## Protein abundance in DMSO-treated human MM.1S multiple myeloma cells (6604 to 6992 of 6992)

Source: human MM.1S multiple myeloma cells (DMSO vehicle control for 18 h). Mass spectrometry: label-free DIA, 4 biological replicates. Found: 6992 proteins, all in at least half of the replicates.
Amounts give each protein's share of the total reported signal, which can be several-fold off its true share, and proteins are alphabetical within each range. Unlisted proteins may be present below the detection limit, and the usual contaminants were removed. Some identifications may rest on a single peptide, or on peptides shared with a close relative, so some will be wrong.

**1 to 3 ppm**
* ABCB10
* ABCC1
* ABCC4
* ABHD18
* ABHD6
* ABITRAM
* ADGRG5
* ADPRM
* AFG1L
* ALDH1A2
* ALS2
* AMFR
* ANKHD1-EIF4EBP3
* ANKRD13D
* ANKS3
* AP3D1
* APAF1
* APLP2
* ARID5B
* ARMC5
* ATAD5
* ATF3
* ATP11C
* ATP23
* ATP2B4
* ATRN
* ATXN7L3
* B3GAT3
* BCAP29
* BCLAF3
* BLTP1
* BNIP3L
* BPTF
* BRWD3
* BTN2A1
* C16orf86
* C19orf12
* C1orf226
* C22orf39
* C5orf63
* C6orf120
* C6orf47
* CADPS
* CAMK1
* CARD19
* CARD8
* CCDC85C
* CCNY
* CCT6B
* CDC42BPG
* CDK10
* CDK19
* CEP95
* CHN2
* CHPF2
* CHST12
* CLCC1
* CLEC3B
* CLGN
* CLN3
* CNNM4
* CNST
* COLGALT2
* COPZ2
* COQ10B
* CPB2
* CPD
* CPEB3
* CRACD
* CRYAB
* CSNK1G1
* CYB5R2
* CYBC1
* CYRIA
* DCAF4
* DENND11
* DHX32
* DIAPH3
* DMD
* DMTF1
* DMXL2
* DNAJC5
* DOCK9
* DOP1A
* DSTYK
* DYNC1I1
* EFCAB7
* EHMT2
* EME1
* EMILIN1
* EPB41L5
* ERCC8
* ERMP1
* ERO1B
* ETFRF1
* ETV3
* EYA1
* EYA4
* FAM117B
* FAM20B
* FAM219A
* FAM219B
* FAM76A
* FAM8A1
* FAS
* FAT1
* FBXL7
* FBXO6
* FERRY3
* FGF2
* FLYWCH1
* FNDC3A
* FOSB
* FOSL2
* FOXM1
* FOXN2
* FOXP4
* GALNS
* GALNT3
* GATA4/GATA6
* GBP3
* GDPGP1
* GGT3P/GGT1/GGT2P/…
* GIMAP8
* GJA1
* GORASP1
* GPATCH2L
* GPD2
* GPR108
* GPR155
* GSDME
* HABP4
* HACD2
* HBP1
* HEATR5A
* HECTD4
* HEXD
* HIVEP2
* HLA-E
* HNRNPH1
* HROB
* HSP90AA2P
* HVCN1
* HYKK
* IFRD1
* IFT46
* JRK
* KAT14
* KDF1
* KIAA2013
* KIZ
* KLF3
* KMT5B
* LATS1
* LCORL
* LDLR
* LGALS8
* LMO7
* LRP8
* LSM11
* LTBP3
* LY96
* MACROH2A2
* MAP3K20
* MAP3K21
* MBD1
* MCOLN1
* MGAT2
* MGAT5
* MGRN1
* MICOS10
* MIDEAS
* MMACHC
* MSANTD4
* MTHFD1L
* MTRF1
* MTRFR
* MVB12B
* MYO5C
* NAA38
* NAB1
* NASP
* NDC1
* NDUFAF6
* NECTIN3
* NEK2
* NEK4
* NEU3
* NFKBIL1
* NMRAL1
* NPNT
* NR1H2
* NSUN3
* NT5DC2
* NTAQ1
* NUBPL
* NUDT12
* OGFOD3
* OGFRL1
* OGN
* PABPC1L
* PATJ
* PCDH15
* PDE3B
* PDXK
* PFKFB3
* PHF2
* PHF20
* PHLPP1
* PIBF1
* PIEZO1
* PIEZO2
* PIK3AP1
* PKP4
* PLEKHA8
* PLEKHM1
* PLXNA1
* POSTN
* PPARGC1B
* PRDM15
* PRKCB
* PRKCE
* PROSER1
* PRXL2A
* PTCD2
* QPCTL
* QSOX2
* RAB11FIP5
* RAB39B
* RADX
* RANBP3
* RASAL2
* RFWD3
* RHOB
* RLF
* RMND1
* RNF34
* ROR2
* RPS6KC1
* RRAS2
* RREB1
* RUFY2
* RWDD2B
* S100A6
* SAP30L
* SAV1
* SBF2
* SENP2
* SERINC5
* SERPINB8
* SETD5
* SFMBT1
* SFR1
* SGPL1
* SIRPB1/SIRPA
* SLC16A3
* SLC25A10
* SLC25A19
* SLC25A42
* SLC2A13
* SLC35E2A/SLC35E2B
* SLC4A7
* SLC9A1
* SMOC1
* SMPDL3B
* SNCA
* SNRNP35
* SNX19
* SNX24
* SP100
* SP140L
* SPATA2
* SPATA20
* SPG7
* SPICE1
* SPPL2B
* SPRED2
* SPTBN2
* STAP2
* STARD3
* STAT3
* STIM2
* STK35
* STN1
* STRIP2
* SUPT3H
* TAF4B
* TAOK2
* TAPT1
* TATDN2
* TBC1D14
* TBC1D30
* TCEANC2
* TEFM
* TERF1
* TGFBI
* THAP4
* THEMIS2
* THUMPD2
* TICAM1
* TJP1
* TLE1/TLE4
* TLN2
* TMCO6
* TMED1
* TMED3
* TMED7
* TMEM209
* TMEM63B
* TNFRSF10B
* TNKS
* TNRC6C
* TPST2
* TRAF5
* TRAK2
* TRAPPC2L
* TRIM36
* TTC21B
* UBE3A
* USP12/USP46
* USP5
* VEZF1
* VPS13B
* WDR19
* WNK2
* YIPF1
* ZBED1
* ZBED4
* ZBTB2
* ZC3H13
* ZC3H3
* ZCCHC7
* ZEB1
* ZFP36
* ZFY/ZFX
* ZFYVE28
* ZFYVE9
* ZHX1
* ZKSCAN1
* ZMAT5
* ZNF142
* ZNF195
* ZNF35/ZNF267
* ZNF384
* ZNF417/ZNF587
* ZNF48
* ZNF507
* ZNF512B
* ZNF526
* ZNF639
* ZNF668
* ZNF691
* ZNF768
* ZNF780B
* ZSCAN26

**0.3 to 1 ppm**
* AASDH
* ABCC10
* ARHGAP26
* ATP6AP2
* ATP6V0A2
* AXIN1
* CHPF
* COL1A1
* CTNNB1
* FAM161A
* FHIP2B
* GALNT1
* GALNT10
* GALNT6
* GATAD1
* LACC1
* MLX
* NUDT15
* RELL1
* RPGR
* SCRN1
* SLX4IP
* SMUG1
* STK16
* VMP1
* WDR47
* WLS
* ZBTB24
* ZBTB44
* ZDHHC21
* ZNF184

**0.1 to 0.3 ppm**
* CENPW
* SNX16

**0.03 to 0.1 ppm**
* MAN1B1